Title: Bos taurus SERPINA6 Corticosteroid-binding globulin

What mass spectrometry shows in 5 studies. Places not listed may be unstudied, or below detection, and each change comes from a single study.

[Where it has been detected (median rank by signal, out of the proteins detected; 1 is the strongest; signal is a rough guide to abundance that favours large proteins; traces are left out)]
- blood serum | no. 90 of 400 (1 study)
- blood plasma | no. 150 of 220 (2 studies, 120 to 170)

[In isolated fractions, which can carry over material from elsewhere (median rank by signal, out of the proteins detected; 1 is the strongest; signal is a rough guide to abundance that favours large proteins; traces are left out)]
- fetal bovine serum, small extracellular vesicles | no. 110 of 800 (1 study)
- blood serum, filter-retained particles | no. 220 of 1100 (1 study)